## ftnA, Bacterial ferritin, Pseudomonas aeruginosa [Q9HWF9]

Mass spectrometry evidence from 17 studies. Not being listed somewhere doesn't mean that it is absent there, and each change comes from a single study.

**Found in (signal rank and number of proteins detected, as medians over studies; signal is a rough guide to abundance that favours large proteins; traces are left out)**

  cultured cells  #440 of 2800 (11 studies, middle half 350 to 950)
  intracellular in epithelial cells (Pseudomonas aeruginosa with Homo sapiens)  #1100 of 4200 (1 study)
  cultured cells (Pseudomonas aeruginosa with Pseudomonas phage phiKZ)  #1200 of 3000 (2 studies, 1000 to 1400)
  cultured cells (Pseudomonas aeruginosa with Pseudomonas phage WCHPA-P1)  #1300 of 3400 (1 study)

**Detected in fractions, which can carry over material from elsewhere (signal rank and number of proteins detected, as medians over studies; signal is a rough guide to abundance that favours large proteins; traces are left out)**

  cultured cells, extracellular vesicles  #82 of 1500 (2 studies, 65 to 99)
  cultured cells, membranes  #450 of 3600 (1 study)
  cultured cells, soluble fraction  #440 of 2200 (1 study)

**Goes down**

  Pseudomonas aeruginosa clinical isolate LESB58 grown in cation-adjusted Mueller-Hinton broth | carbenicillin (4 h) vs untreated 4 h control | 1.6× (n=4)